## P2Y purinoceptor 2 (P2RY2) in Homo sapiens

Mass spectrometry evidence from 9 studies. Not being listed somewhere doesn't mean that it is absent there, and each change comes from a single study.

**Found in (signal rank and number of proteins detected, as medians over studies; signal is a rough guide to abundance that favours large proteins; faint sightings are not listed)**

- MV4-11 cells [no. 4400 of 7400 (1 study)]
- THP-1 cells [no. 4000 of 6000 (1 study)]
- organotypic epidermis [no. 4500 of 6700 (1 study)]

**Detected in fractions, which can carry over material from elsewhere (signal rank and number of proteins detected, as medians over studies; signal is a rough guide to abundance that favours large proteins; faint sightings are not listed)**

- THP-1 cells, cell surface [no. 160 of 540 (1 study)]

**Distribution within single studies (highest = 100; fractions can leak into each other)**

- LCC2 cells 100, MCF7 cells 84, SK-BR-3 cells 77, HCC70 cells 66, down to BT-549 cells 20
- T47D cells 100, MCF7 cells 74, HCC38 cells 37, HCC1419 cells 35, down to SUM149PT cells 11

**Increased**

- human ASC/TERT1 adipose-derived mesenchymal stem cells carrying an empty vector | osteogenic induction for 14 days vs growth medium (day 0), mock control cells | 3.6x (n=3)

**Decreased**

- early-stage non-small cell lung cancer tumours | large cell neuroendocrine carcinoma vs adenocarcinoma | 1.5x (n=10)
- extracellular vesicles secreted by human MOLM-14 acute myeloid leukemia cells | 100 nM crenolanib vs DMSO control | 1.5x (n=3)
- human PaTu-8902 pancreatic cancer cells | 5 uM brequinar (7 days) vs DMSO | 1.7x (n=3)